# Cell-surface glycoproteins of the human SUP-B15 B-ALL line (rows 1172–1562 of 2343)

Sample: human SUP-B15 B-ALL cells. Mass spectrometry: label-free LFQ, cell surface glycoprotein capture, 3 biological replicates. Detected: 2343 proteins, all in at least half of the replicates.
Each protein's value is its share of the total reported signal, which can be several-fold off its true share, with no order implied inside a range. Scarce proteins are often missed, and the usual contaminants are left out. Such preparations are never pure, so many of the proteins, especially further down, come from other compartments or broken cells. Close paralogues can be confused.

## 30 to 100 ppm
AASS Alpha-aminoadipic semialdehyde synthase, mitochondrial: usual location: mitochondrion
ACOT9 Acyl-coenzyme A thioesterase 9, mitochondrial: usual location: mitochondrion
ACTR1A Alpha-centractin: usual location: cytoplasm and cytoskeleton
ADCY7 Adenylate cyclase type 7: usual location: membrane
AGPS Alkyldihydroxyacetonephosphate synthase, peroxisomal: usual location: peroxisome
AIMP1 Aminoacyl tRNA synthase complex-interacting multifunctional protein 1: usual location: nucleus and cytoplasm
AKAP12 A-kinase anchor protein 12: usual location: cytoplasm and cell cortex
ALDH1B1 Aldehyde dehydrogenase X, mitochondrial: usual location: mitochondrion
ALYREF THO complex subunit 4: usual location: nucleus and cytoplasm
ANXA7 Annexin A7
ARCN1 Coatomer subunit delta: usual location: cytoplasm and Golgi
ARFGEF1 Brefeldin A-inhibited guanine nucleotide-exchange protein 1: usual location: cytoplasm and perinuclear region
ARHGAP45 Rho GTPase-activating protein 45: usual location: cytoplasm and cell projection
ARHGDIB Rho GDP-dissociation inhibitor 2: usual location: cytoplasm and cytosol
ARID2 AT-rich interactive domain-containing protein 2: usual location: nucleus
ARL1 ADP-ribosylation factor-like protein 1: usual location: Golgi and membrane
ARL6IP4 ADP-ribosylation factor-like protein 6-interacting protein 4: usual location: nucleus and nucleolus
ARL8B ADP-ribosylation factor-like protein 8B: usual location: late endosome membrane and lysosome
ARPC4 Actin-related protein 2/3 complex subunit 4: usual location: cytoplasm and cytoskeleton
ATIC Bifunctional purine biosynthesis protein ATIC: usual location: cytoplasm and cytosol
ATL3 Atlastin-3: usual location: endoplasmic reticulum
ATP6AP1 V-type proton ATPase subunit S1: usual location: endoplasmic reticulum and cytoplasmic vesicle
ATRN Attractin: usual location: cell membrane and secreted
BLTP1 Bridge-like lipid transfer protein family member 1: usual location: cell membrane and endoplasmic reticulum
BPNT2 Golgi-resident adenosine 3',5'-bisphosphate 3'-phosphatase: usual location: Golgi
CABLES2 CDK5 and ABL1 enzyme substrate 2
CAMK2D Calcium/calmodulin-dependent protein kinase type II subunit delta: usual location: cell membrane and sarcolemma
CARM1 Histone-arginine methyltransferase CARM1: usual location: nucleus and cytoplasm
CCAR1 Cell division cycle and apoptosis regulator protein 1: usual location: cytoplasm and perinuclear region
CD63 CD63 antigen: usual location: cell membrane and lysosome
CD79B B-cell antigen receptor complex-associated protein beta chain: usual location: cell membrane
CDC37 Hsp90 co-chaperone Cdc37: usual location: cytoplasm
CDK6 Cyclin-dependent kinase 6: usual location: cytoplasm and nucleus
CELSR2 Cadherin EGF LAG seven-pass G-type receptor 2: usual location: cell membrane
CERS2 Ceramide synthase 2: usual location: endoplasmic reticulum
CHID1 Chitinase domain-containing protein 1: usual location: secreted and lysosome
CLEC2B C-type lectin domain family 2 member B: usual location: cell membrane and Golgi
CLIC1 Chloride intracellular channel protein 1: usual location: nucleus and cytoplasm
COPE Coatomer subunit epsilon: usual location: cytoplasm and Golgi
COPG2 Coatomer subunit gamma-2: usual location: cytoplasm and cytosol
COQ8A Atypical kinase COQ8A, mitochondrial: usual location: mitochondrion
CPNE1 Copine-1: usual location: nucleus and cytoplasm
CPSF7 Cleavage and polyadenylation specificity factor subunit 7: usual location: nucleus and cytoplasm
CPVL Probable serine carboxypeptidase CPVL
CREG1 Protein CREG1: usual location: secreted
CSDE1 Cold shock domain-containing protein E1: usual location: cytoplasm and stress granule
CSNK1G3 Casein kinase I isoform gamma-3: usual location: cytoplasm
CTCF Transcriptional repressor CTCF: usual location: nucleus and nucleoplasm
CYFIP1 Cytoplasmic FMR1-interacting protein 1: usual location: cytoplasm and perinuclear region
DBT Lipoamide acyltransferase component of branched-chain alpha-keto acid dehydrogenase complex, mitochondrial: usual location: mitochondrion
DCBLD1 Discoidin, CUB and LCCL domain-containing protein 1: usual location: membrane
DCBLD2 Discoidin, CUB and LCCL domain-containing protein 2: usual location: membrane
DCXR L-xylulose reductase: usual location: membrane
DDX10 Probable ATP-dependent RNA helicase DDX10: usual location: cytoplasm and nucleus
DDX20 Probable ATP-dependent RNA helicase DDX20: usual location: cytoplasm and nucleus
DDX50 ATP-dependent RNA helicase DDX50: usual location: nucleus and nucleolus
DDX6 Probable ATP-dependent RNA helicase DDX6: usual location: cytoplasm and p-body
DEK Protein DEK: usual location: nucleus
DHCR7 7-dehydrocholesterol reductase: usual location: endoplasmic reticulum
DNAJB6 DnaJ homolog subfamily B member 6: usual location: cytoplasm and perinuclear region
DNM1L Dynamin-1-like protein: usual location: cytoplasm and cytosol
DPP7 Dipeptidyl peptidase 2: usual location: lysosome and cytoplasmic vesicle
DPYSL2 Dihydropyrimidinase-related protein 2: usual location: cytoplasm and cytosol
DYNLL1 Dynein light chain 1, cytoplasmic: usual location: cytoplasm and cytoskeleton
DYSF Dysferlin: usual location: cell membrane and sarcolemma
ECI1 Enoyl-CoA delta isomerase 1, mitochondrial: usual location: mitochondrion
EIF3G Eukaryotic translation initiation factor 3 subunit G: usual location: cytoplasm and nucleus
EIF3L Eukaryotic translation initiation factor 3 subunit L: usual location: cytoplasm
ELOC Elongin-C: usual location: nucleus
EMC7 Endoplasmic reticulum membrane protein complex subunit 7: usual location: endoplasmic reticulum
EMCN Endomucin: usual location: cell membrane and membrane
ERGIC2 Endoplasmic reticulum-Golgi intermediate compartment protein 2: usual location: endoplasmic reticulum and Golgi
EVI2A Protein EVI2A: usual location: membrane
FAM234B Protein FAM234B: usual location: membrane and Golgi
FLRT1 Leucine-rich repeat transmembrane protein FLRT1: usual location: cell membrane and endoplasmic reticulum
FUS RNA-binding protein FUS: usual location: nucleus
FXR1 RNA-binding protein FXR1: usual location: cytoplasm and cytoplasmic ribonucleoprotein granule
FZD6 Frizzled-6: usual location: membrane and cell membrane
GALNT14 Polypeptide N-acetylgalactosaminyltransferase 14: usual location: Golgi
GCSAM Germinal center-associated signaling and motility protein: usual location: cytoplasm and cell membrane
GK/GK3 Glycerol kinase: usual location: mitochondrion and nucleus
GNG10 Guanine nucleotide-binding protein G(I)/G(S)/G(O) subunit gamma-10: usual location: cell membrane
GSTP1 Glutathione S-transferase P: usual location: cytoplasm and mitochondrion
H2AZ2/H2AZ1 Histone H2A.V: usual location: nucleus and chromosome
HAX1 HCLS1-associated protein X-1: usual location: mitochondrion and endoplasmic reticulum
HECW1 E3 ubiquitin-protein ligase HECW1: usual location: cytoplasm
HIBCH 3-hydroxyisobutyryl-CoA hydrolase, mitochondrial: usual location: mitochondrion
HNRNPAB Heterogeneous nuclear ribonucleoprotein A/B: usual location: nucleus and cytoplasm
HSPA13 Heat shock 70 kDa protein 13: usual location: microsome and endoplasmic reticulum
HSPA1B/HSPA1A Heat shock 70 kDa protein 1B: usual location: cytoplasm and cytoskeleton
IDH3B Isocitrate dehydrogenase [NAD] subunit beta, mitochondrial: usual location: mitochondrion
IL2RG Cytokine receptor common subunit gamma: usual location: cell membrane and cell surface
INPP5D Phosphatidylinositol 3,4,5-trisphosphate 5-phosphatase 1: usual location: cytoplasm and cell membrane
INTS7 Integrator complex subunit 7: usual location: nucleus and chromosome
ITM2C Integral membrane protein 2C: usual location: lysosome and cell membrane
KIF22 Kinesin-like protein KIF22: usual location: nucleus and cytoplasm
KIF5B Kinesin-1 heavy chain: usual location: cytoplasm and cytoskeleton
KTN1 Kinectin: usual location: endoplasmic reticulum
LANCL1 Glutathione S-transferase LANCL1: usual location: cytoplasm and cell membrane
LAP3 Cytosol aminopeptidase: usual location: cytoplasm
LAX1 Lymphocyte transmembrane adapter 1: usual location: cell membrane
LIG3 DNA ligase 3: usual location: mitochondrion and nucleus
LRCH1 Leucine-rich repeat and calponin homology domain-containing protein 1: usual location: cytoplasm
LYAR Cell growth-regulating nucleolar protein: usual location: nucleus and nucleolus
MAP2K3 Dual specificity mitogen-activated protein kinase kinase 3
MAT2A S-adenosylmethionine synthase isoform type-2
MMS19 MMS19 nucleotide excision repair protein homolog: usual location: nucleus and cytoplasm
MPP1 55 kDa erythrocyte membrane protein: usual location: cell membrane and cell projection
MRPL13 Large ribosomal subunit protein uL13m: usual location: mitochondrion
MRPL15 Large ribosomal subunit protein uL15m: usual location: mitochondrion
MRPL16 Large ribosomal subunit protein uL16m: usual location: mitochondrion
MRPL3 Large ribosomal subunit protein uL3m: usual location: mitochondrion
MRPS7 Small ribosomal subunit protein uS7m: usual location: mitochondrion
MTA1 Metastasis-associated protein MTA1: usual location: nucleus and cytoplasm
MTREX Exosome RNA helicase MTR4: usual location: nucleus and nucleoplasm
MYO1B Unconventional myosin-Ib
MYORG Myogenesis-regulating glycosidase: usual location: nucleus and endoplasmic reticulum
NARS1 Asparagine--tRNA ligase, cytoplasmic: usual location: cytoplasm
NDUFB9 NADH dehydrogenase [ubiquinone] 1 beta subcomplex subunit 9: usual location: mitochondrion
NDUFS8 NADH dehydrogenase [ubiquinone] iron-sulfur protein 8, mitochondrial: usual location: mitochondrion
NIPBL Nipped-B-like protein: usual location: nucleus and chromosome
NOL9 Polynucleotide 5'-hydroxyl-kinase NOL9: usual location: nucleus and nucleolus
NOP53 Ribosome biogenesis protein NOP53: usual location: nucleus and nucleolus
NOTCH1 Neurogenic locus notch homolog protein 1: usual location: cell membrane and late endosome membrane
NRAS/HRAS GTPase NRas: usual location: cell membrane and Golgi
NTPCR Cancer-related nucleoside-triphosphatase
NUP85 Nuclear pore complex protein Nup85: usual location: nucleus and nuclear pore complex
OXCT1 Succinyl-CoA:3-ketoacid coenzyme A transferase 1, mitochondrial: usual location: mitochondrion
OXSR1 Serine/threonine-protein kinase OSR1: usual location: cytoplasm
PCID2 PCI domain-containing protein 2: usual location: cytoplasm and nucleus
PCNA Proliferating cell nuclear antigen: usual location: nucleus
PDHX Pyruvate dehydrogenase protein X component, mitochondrial: usual location: mitochondrion
PDLIM7 PDZ and LIM domain protein 7: usual location: cytoplasm and cytoskeleton
PGD 6-phosphogluconate dehydrogenase, decarboxylating: usual location: cytoplasm
PGRMC1 Membrane-associated progesterone receptor component 1: usual location: microsome membrane and smooth endoplasmic reticulum membrane
PIGS GPI-anchor transamidase component PIGS: usual location: endoplasmic reticulum
PIGT GPI-anchor transamidase component PIGT: usual location: endoplasmic reticulum
PKP4 Plakophilin-4: usual location: cell junction and desmosome
PLXNA3 Plexin-A3: usual location: cell membrane
PRDX6 Peroxiredoxin-6: usual location: cytoplasm and lysosome
PRPS1 Ribose-phosphate pyrophosphokinase 1
PSMA5 Proteasome subunit alpha type-5: usual location: cytoplasm and nucleus
PSME1 Proteasome activator complex subunit 1
PTCD3 Small ribosomal subunit protein mS39: usual location: mitochondrion
PTK2B Protein-tyrosine kinase 2-beta: usual location: cytoplasm and perinuclear region
PYCR1 Pyrroline-5-carboxylate reductase 1, mitochondrial: usual location: mitochondrion
PYGB Glycogen phosphorylase, brain form
RAB18 Ras-related protein Rab-18: usual location: endoplasmic reticulum and Golgi
RAB21 Ras-related protein Rab-21: usual location: endoplasmic reticulum and Golgi
RAB3GAP2 Rab3 GTPase-activating protein non-catalytic subunit: usual location: cytoplasm and endoplasmic reticulum
RAB43 Ras-related protein Rab-43: usual location: cytoplasmic vesicle and phagosome
RAB8A Ras-related protein Rab-8A: usual location: cell membrane and Golgi
RALGPS2 Ras-specific guanine nucleotide-releasing factor RalGPS2: usual location: cytoplasm and cell membrane
RALY RNA-binding protein Raly: usual location: nucleus
RARS2 Probable arginine--tRNA ligase, mitochondrial: usual location: mitochondrion
RASAL3 RAS protein activator like-3: usual location: cytoplasm and cell cortex
RBMX/RBMXL1 RNA-binding motif protein, X chromosome: usual location: nucleus
RECQL ATP-dependent DNA helicase Q1: usual location: nucleus
RFC2 Replication factor C subunit 2: usual location: nucleus
RFC4 Replication factor C subunit 4: usual location: nucleus
RHEB GTP-binding protein Rheb: usual location: endomembrane system and lysosome
RHOT2 Mitochondrial Rho GTPase 2: usual location: mitochondrion
RIF1 Telomere-associated protein RIF1: usual location: nucleus and chromosome
RPA1 Replication protein A 70 kDa DNA-binding subunit: usual location: nucleus and pml body
RPS10/RPS10P5 Small ribosomal subunit protein eS10: usual location: cytoplasm and nucleus
RPS28 Small ribosomal subunit protein eS28: usual location: cytoplasm and cytosol
RRBP1 Ribosome-binding protein 1: usual location: endoplasmic reticulum
S100A8 Protein S100-A8: usual location: secreted and cytoplasm
SAFB Scaffold attachment factor B1: usual location: nucleus
SAP18 Histone deacetylase complex subunit SAP18: usual location: nucleus and cytoplasm
SAR1A Small COPII coat GTPase SAR1A: usual location: endoplasmic reticulum and Golgi
SARS1 Serine--tRNA ligase, cytoplasmic: usual location: cytoplasm and nucleus
SART3 Spliceosome associated factor 3, U4/U6 recycling protein: usual location: nucleus and nucleoplasm
SCCPDH Saccharopine dehydrogenase-like oxidoreductase
SEC23IP SEC23-interacting protein: usual location: cytoplasmic vesicle and copii-coated vesicle membrane
SEC24C Protein transport protein Sec24C: usual location: cytoplasmic vesicle and copii-coated vesicle membrane
SEC31A Protein transport protein Sec31A: usual location: cytoplasm and cytoplasmic vesicle
SEC62 Translocation protein SEC62: usual location: endoplasmic reticulum
SEPTIN6 Septin-6: usual location: cytoplasm and cytoskeleton
SEPTIN7 Septin-7: usual location: cytoplasm and chromosome
SERPINB1 Leukocyte elastase inhibitor: usual location: secreted and cytoplasm
SF3B5 Splicing factor 3B subunit 5: usual location: nucleus
SIN3A Paired amphipathic helix protein Sin3a: usual location: nucleus and nucleolus
SLC16A2 Monocarboxylate transporter 8: usual location: cell membrane and apical cell membrane
SLC23A2 Solute carrier family 23 member 2: usual location: cell membrane
SLC25A22 Mitochondrial glutamate carrier 1: usual location: mitochondrion
SLC38A9 Neutral amino acid transporter 9: usual location: lysosome and late endosome membrane
SLFN5 Schlafen family member 5
SMARCA2 SWI/SNF-related matrix-associated actin-dependent regulator of chromatin subfamily A member 2: usual location: nucleus
SMARCE1 SWI/SNF-related matrix-associated actin-dependent regulator of chromatin subfamily E member 1: usual location: nucleus
SMPD4 Sphingomyelin phosphodiesterase 4: usual location: endoplasmic reticulum and Golgi
SNRPB2 U2 small nuclear ribonucleoprotein B'': usual location: nucleus
SNTB2 Beta-2-syntrophin: usual location: membrane and cytoplasmic vesicle
SPATS2L SPATS2-like protein: usual location: cytoplasm and nucleus
SPCS2 Signal peptidase complex subunit 2: usual location: endoplasmic reticulum
SRM Spermidine synthase
SRPRA Signal recognition particle receptor subunit alpha: usual location: endoplasmic reticulum
SRPRB Signal recognition particle receptor subunit beta: usual location: endoplasmic reticulum
SRRT Serrate RNA effector molecule homolog: usual location: nucleus and nucleoplasm
SSB Lupus La protein: usual location: nucleus
SSBP1 Single-stranded DNA-binding protein, mitochondrial: usual location: mitochondrion
SSR4 Translocon-associated protein subunit delta: usual location: endoplasmic reticulum
SUCLG2 Succinate--CoA ligase [GDP-forming] subunit beta, mitochondrial: usual location: mitochondrion
SUPT5H Transcription elongation factor SPT5: usual location: nucleus
TBC1D5 TBC1 domain family member 5: usual location: endosome membrane and cytoplasmic vesicle
TEX10 Testis-expressed protein 10: usual location: nucleus and nucleoplasm
TLR6 Toll-like receptor 6: usual location: cell membrane and cytoplasmic vesicle
TM9SF4 Transmembrane 9 superfamily member 4: usual location: membrane and Golgi
TNFRSF10B Tumor necrosis factor receptor superfamily member 10B: usual location: membrane
TNFRSF13C Tumor necrosis factor receptor superfamily member 13C: usual location: membrane
TNFRSF1B Tumor necrosis factor receptor superfamily member 1B: usual location: cell membrane and secreted
TNPO2 Transportin-2: usual location: cytoplasm and nucleus
TOMM22 Mitochondrial import receptor subunit TOM22 homolog: usual location: mitochondrion
TPM3 Tropomyosin alpha-3 chain: usual location: cytoplasm and cytoskeleton
TSG101 Tumor susceptibility gene 101 protein: usual location: cytoplasm and early endosome membrane
TUBG1/TUBG2 Tubulin gamma-1 chain: usual location: cytoplasm and cytoskeleton
TXNDC12 Thioredoxin domain-containing protein 12: usual location: endoplasmic reticulum
USO1 General vesicular transport factor p115: usual location: cytoplasm and cytosol
USP9X Ubiquitin carboxyl-terminal hydrolase 9X: usual location: cytoplasm and cytosol
UTP20 Small subunit processome component 20 homolog: usual location: nucleus and nucleolus
UXS1 UDP-glucuronic acid decarboxylase 1: usual location: Golgi
VAMP5 Vesicle-associated membrane protein 5: usual location: cell membrane and endomembrane system
VAV1 Proto-oncogene vav
VPS35 Vacuolar protein sorting-associated protein 35: usual location: cytoplasm and membrane
VPS4B Vacuolar protein sorting-associated protein 4B: usual location: late endosome membrane
VWA8 von Willebrand factor A domain-containing protein 8: usual location: mitochondrion and peroxisome
WARS1 Tryptophan--tRNA ligase, cytoplasmic: usual location: cytoplasm
XPO5 Exportin-5: usual location: nucleus and cytoplasm
XRN2 5'-3' exoribonuclease 2: usual location: nucleus and nucleolus
YTHDC1 YTH domain-containing protein 1: usual location: nucleus
YTHDF2 YTH domain-containing family protein 2: usual location: cytoplasm and cytosol
YWHAB 14-3-3 protein beta/alpha: usual location: cytoplasm and melanosome
YY1 Transcriptional repressor protein YY1: usual location: nucleus
ZC3H18 Zinc finger CCCH domain-containing protein 18: usual location: nucleus
ZFR Zinc finger RNA-binding protein: usual location: nucleus and cytoplasm
ZMPSTE24 CAAX prenyl protease 1 homolog: usual location: endoplasmic reticulum and nucleus
ZNF22 Zinc finger protein 22: usual location: nucleus

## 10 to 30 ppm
ACSS1 Acetyl-coenzyme A synthetase 2-like, mitochondrial: usual location: mitochondrion
ACTL6A Actin-like protein 6A: usual location: nucleus
ACTR2 Actin-related protein 2: usual location: cytoplasm and cytoskeleton
AHSA1 Activator of 90 kDa heat shock protein ATPase homolog 1: usual location: cytoplasm and cytosol
AIFM1 Apoptosis-inducing factor 1, mitochondrial: usual location: mitochondrion and cytoplasm
AK2 Adenylate kinase 2, mitochondrial: usual location: mitochondrion
AKAP8 A-kinase anchor protein 8: usual location: nucleus and nucleolus
ANKH Mineralization regulator ANKH: usual location: cell membrane
ANXA1 Annexin A1: usual location: nucleus and cytoplasm
AP2S1 AP-2 complex subunit sigma: usual location: cell membrane and membrane
AP3M1 AP-3 complex subunit mu-1: usual location: Golgi and cytoplasmic vesicle membrane
ARAF Serine/threonine-protein kinase A-Raf
ARID1A AT-rich interactive domain-containing protein 1A: usual location: nucleus
ARMT1 Damage-control phosphatase ARMT1
ATAD2 ATPase family AAA domain-containing protein 2: usual location: nucleus
ATAD3B ATPase family AAA domain-containing protein 3B: usual location: mitochondrion
ATP6V1H V-type proton ATPase subunit H: usual location: cytoplasmic vesicle and clathrin-coated vesicle membrane
ATXN10 Ataxin-10: usual location: cytoplasm and perinuclear region
BAG2 BAG family molecular chaperone regulator 2
BRD4 Bromodomain-containing protein 4: usual location: nucleus and chromosome
CABLES1 CDK5 and ABL1 enzyme substrate 1: usual location: nucleus and cytoplasm
CAP1 Adenylyl cyclase-associated protein 1: usual location: cell membrane
CDS2 Phosphatidate cytidylyltransferase 2: usual location: endoplasmic reticulum
CENPV Centromere protein V: usual location: chromosome and centromere
CHD1 Chromodomain-helicase-DNA-binding protein 1: usual location: nucleus and cytoplasm
CHD3 Chromodomain-helicase-DNA-binding protein 3: usual location: nucleus and pml body
CLEC2D C-type lectin domain family 2 member D: usual location: cell membrane and endoplasmic reticulum
CLPTM1 Putative lipid scramblase CLPTM1: usual location: membrane
CNOT3 CCR4-NOT transcription complex subunit 3: usual location: cytoplasm and nucleus
CORO1B Coronin-1B: usual location: cytoplasm and cytoskeleton
COX15 Heme A synthase COX15: usual location: mitochondrion
CPSF6 Cleavage and polyadenylation specificity factor subunit 6: usual location: nucleus and nucleoplasm
DDX23 Probable ATP-dependent RNA helicase DDX23: usual location: nucleus and chromosome
DLG1 Disks large homolog 1: usual location: cell membrane and basolateral cell membrane
DNAJC3 DnaJ homolog subfamily C member 3: usual location: endoplasmic reticulum
DRG1 Developmentally-regulated GTP-binding protein 1: usual location: nucleus and cytoplasm
DYNC1LI1 Cytoplasmic dynein 1 light intermediate chain 1: usual location: cytoplasm and chromosome
EARS2 Nondiscriminating glutamyl-tRNA synthetase EARS2, mitochondrial: usual location: mitochondrion
EEF1E1 Eukaryotic translation elongation factor 1 epsilon-1: usual location: cytoplasm and cytosol
EIF2S3/EIF2S3B Eukaryotic translation initiation factor 2 subunit 3: usual location: cytoplasm and cytosol
EIF4G2 Eukaryotic translation initiation factor 4 gamma 2
ELAC2 Zinc phosphodiesterase ELAC protein 2: usual location: mitochondrion and nucleus
ERLEC1 Endoplasmic reticulum lectin 1: usual location: endoplasmic reticulum
EXOSC10 Exosome complex component 10: usual location: cytoplasm and nucleus
FAM171B Protein FAM171B: usual location: cytoplasmic granule and membrane
FASTKD5 FAST kinase domain-containing protein 5, mitochondrial: usual location: mitochondrion
FEN1 Flap endonuclease 1: usual location: nucleus and nucleolus
FKBP5 Peptidyl-prolyl cis-trans isomerase FKBP5: usual location: cytoplasm and nucleus
FLT4 Vascular endothelial growth factor receptor 3: usual location: cell membrane and cytoplasm
FMNL1 Formin-like protein 1: usual location: cytoplasm and cell membrane
FTSJ3 pre-rRNA 2'-O-ribose RNA methyltransferase FTSJ3: usual location: nucleus and nucleolus
G3BP2 Ras GTPase-activating protein-binding protein 2: usual location: cytoplasm and stress granule
GAS7 Growth arrest-specific protein 7: usual location: cytoplasm
GBF1 Golgi-specific brefeldin A-resistance guanine nucleotide exchange factor 1: usual location: Golgi and endoplasmic reticulum
GEMIN5 Gem-associated protein 5: usual location: nucleus and nucleoplasm
GPX1 Glutathione peroxidase 1: usual location: cytoplasm and mitochondrion
GRK2 Beta-adrenergic receptor kinase 1: usual location: cytoplasm and cell membrane
GRWD1 Glutamate-rich WD repeat-containing protein 1: usual location: nucleus and nucleolus
GSPT1 Eukaryotic peptide chain release factor GTP-binding subunit ERF3A
HCLS1 Hematopoietic lineage cell-specific protein: usual location: membrane and cytoplasm
HLTF Helicase-like transcription factor: usual location: cytoplasm and nucleus
HNRNPH2 Heterogeneous nuclear ribonucleoprotein H2: usual location: nucleus and nucleoplasm
HSDL1 Inactive hydroxysteroid dehydrogenase-like protein 1: usual location: mitochondrion
IKBIP Inhibitor of nuclear factor kappa-B kinase-interacting protein: usual location: endoplasmic reticulum
ILVBL 2-hydroxyacyl-CoA lyase 2: usual location: endoplasmic reticulum
IQGAP2 Ras GTPase-activating-like protein IQGAP2
KPNA1 Importin subunit alpha-5: usual location: cytoplasm and nucleus
KPNA3 Importin subunit alpha-4: usual location: cytoplasm and nucleus
KRIT1 Krev interaction trapped protein 1: usual location: cytoplasm and cytoskeleton
LAS1L Ribosomal biogenesis protein LAS1L: usual location: nucleus and nucleolus
LILRB1 Leukocyte immunoglobulin-like receptor subfamily B member 1: usual location: cell membrane and secreted
LMBRD2 G-protein coupled receptor-associated protein LMBRD2: usual location: cell membrane
MAGOHB/MAGOH Protein mago nashi homolog 2: usual location: nucleus
MAN2B1 Lysosomal alpha-mannosidase: usual location: lysosome
MAP1S Microtubule-associated protein 1S: usual location: nucleus and cytoplasm
MARCKS Myristoylated alanine-rich C-kinase substrate: usual location: cell membrane and cytoplasm
MDC1 Mediator of DNA damage checkpoint protein 1: usual location: nucleus and chromosome
MDN1 Midasin: usual location: nucleus and nucleolus
MFAP3 Microfibril-associated glycoprotein 3: usual location: cell membrane
MRPL4 Large ribosomal subunit protein uL4m: usual location: mitochondrion
MRPS22 Small ribosomal subunit protein mS22: usual location: mitochondrion
MRPS31 Small ribosomal subunit protein mS31: usual location: mitochondrion
MT-ATP6 ATP synthase F(0) complex subunit a: usual location: mitochondrion
NCAPG Condensin complex subunit 3: usual location: nucleus and cytoplasm
NDC1 Nucleoporin NDC1: usual location: nucleus and nuclear pore complex
NDUFA2 NADH dehydrogenase [ubiquinone] 1 alpha subcomplex subunit 2: usual location: mitochondrion
NEK7 Serine/threonine-protein kinase Nek7: usual location: nucleus and cytoplasm
NHERF1 Na(+)/H(+) exchange regulatory cofactor NHE-RF1: usual location: cytoplasm and apical cell membrane
NKRF NF-kappa-B-repressing factor: usual location: nucleus and nucleolus
NSA2 Ribosome biogenesis protein NSA2 homolog: usual location: nucleus and nucleolus
NUDC Nuclear migration protein nudC: usual location: cytoplasm and cytoskeleton
NUP153 Nuclear pore complex protein Nup153: usual location: nucleus and nuclear pore complex
NUP188 Nucleoporin NUP188: usual location: nucleus and nuclear pore complex
OSBP Oxysterol-binding protein 1: usual location: cytoplasm and cytosol
P4HA1 Prolyl 4-hydroxylase subunit alpha-1: usual location: endoplasmic reticulum
PARK7 Parkinson disease protein 7: usual location: cell membrane and cytoplasm
PLOD3 Multifunctional procollagen lysine hydroxylase and glycosyltransferase LH3: usual location: rough endoplasmic reticulum and endoplasmic reticulum
PMPCB Mitochondrial-processing peptidase subunit beta: usual location: mitochondrion
POFUT1 GDP-fucose protein O-fucosyltransferase 1: usual location: endoplasmic reticulum
POLD1 DNA polymerase delta catalytic subunit: usual location: nucleus
POLD3 DNA polymerase delta subunit 3: usual location: cytoplasm and nucleus
POLRMT DNA-directed RNA polymerase, mitochondrial: usual location: mitochondrion
PPFIBP1 Liprin-beta-1: usual location: cytoplasm and cell cortex
PPP1CB Serine/threonine-protein phosphatase PP1-beta catalytic subunit: usual location: cytoplasm and nucleus
PRKACB cAMP-dependent protein kinase catalytic subunit beta: usual location: cytoplasm and cell membrane
PRKD2 Serine/threonine-protein kinase D2: usual location: cytoplasm and cell membrane
PRPF31 U4/U6 small nuclear ribonucleoprotein Prp31: usual location: nucleus and cajal body
PRPF38A Pre-mRNA-splicing factor 38A: usual location: nucleus
PSMA7 Proteasome subunit alpha type-7: usual location: cytoplasm and nucleus
PSMD13 26S proteasome non-ATPase regulatory subunit 13
PTRH2 Peptidyl-tRNA hydrolase 2, mitochondrial: usual location: mitochondrion
RAB13 Ras-related protein Rab-13: usual location: cell membrane and cytoplasmic vesicle membrane
RAB1A Ras-related protein Rab-1A: usual location: Golgi and endoplasmic reticulum
RAB34 Ras-related protein Rab-34: usual location: cytoplasm and Golgi
RAB35 Ras-related protein Rab-35: usual location: cell membrane and membrane
RAP2C Ras-related protein Rap-2c: usual location: cytoplasm and recycling endosome membrane
RNPS1 RNA-binding protein with serine-rich domain 1: usual location: nucleus and cytoplasm
RO60 RNA-binding protein RO60: usual location: cytoplasm
ROCK1 Rho-associated protein kinase 1: usual location: cytoplasm and cytoskeleton
RPS19 Small ribosomal subunit protein eS19: usual location: cytoplasm and nucleus
RPS4Y1 Small ribosomal subunit protein eS4, Y isoform 1
SACM1L Phosphatidylinositol-3-phosphatase SAC1: usual location: endoplasmic reticulum and Golgi
SDF4 45 kDa calcium-binding protein: usual location: Golgi and cytoplasm
SEPTIN2 Septin-2: usual location: cytoplasm and cytoskeleton
SLC1A3 Excitatory amino acid transporter 1: usual location: cell membrane
SLC25A19 Mitochondrial thiamine pyrophosphate carrier: usual location: mitochondrion
SLFN11 Schlafen family member 11: usual location: nucleus and chromosome
SNRPF Small nuclear ribonucleoprotein F: usual location: cytoplasm and cytosol
SNTB1 Beta-1-syntrophin: usual location: cell membrane and sarcolemma
SOAT1 Sterol O-acyltransferase 1: usual location: endoplasmic reticulum
SPTLC1 Serine palmitoyltransferase 1: usual location: endoplasmic reticulum
SRSF1 Serine/arginine-rich splicing factor 1: usual location: cytoplasm and nucleus
STAU2 Double-stranded RNA-binding protein Staufen homolog 2: usual location: cytoplasm and nucleus
SUCLA2 Succinate--CoA ligase [ADP-forming] subunit beta, mitochondrial: usual location: mitochondrion
SUN1 SUN domain-containing protein 1: usual location: nucleus
SYMPK Symplekin: usual location: cytoplasm and cytoskeleton
TCEA1 Transcription elongation factor A protein 1: usual location: nucleus
TCIRG1 V-type proton ATPase 116 kDa subunit a 3: usual location: membrane
TDRD15 Tudor domain-containing protein 15
THEM6 Protein THEM6: usual location: secreted
TLR1 Toll-like receptor 1: usual location: cell membrane and cytoplasmic vesicle
TM7SF3 Transmembrane 7 superfamily member 3: usual location: cell membrane
TMEM245 Transmembrane protein 245: usual location: membrane
TPP2 Tripeptidyl-peptidase 2: usual location: cytoplasm and nucleus
TRA2B Transformer-2 protein homolog beta: usual location: nucleus
TRIP13 Pachytene checkpoint protein 2 homolog
TSPO Translocator protein: usual location: mitochondrion
TUBGCP2 Gamma-tubulin complex component 2: usual location: cytoplasm and cytoskeleton
UBA2 SUMO-activating enzyme subunit 2: usual location: cytoplasm and nucleus
UTRN Utrophin: usual location: postsynaptic cell membrane and cytoplasm
VIRMA Protein virilizer homolog: usual location: nucleus and nucleoplasm
WDR1 WD repeat-containing protein 1: usual location: cytoplasm and cytoskeleton
ZMYM3 Zinc finger MYM-type protein 3: usual location: nucleus
ZNF384 Zinc finger protein 384: usual location: nucleus